RPN13, Proteasome regulatory particle lid subunit in Candida albicans

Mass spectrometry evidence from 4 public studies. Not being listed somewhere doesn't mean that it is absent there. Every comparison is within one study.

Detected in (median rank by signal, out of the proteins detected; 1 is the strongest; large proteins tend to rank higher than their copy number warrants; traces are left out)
* cultured cells — #1100 of 3600 (3 studies, 1100 to 1200)
* bone marrow-derived macrophages (Mus musculus with Candida albicans) — #3200 of 9300 (1 study)

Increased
* Candida albicans SC5314 cells; Lee medium vs YNB minimal medium: 2.4× (n=4)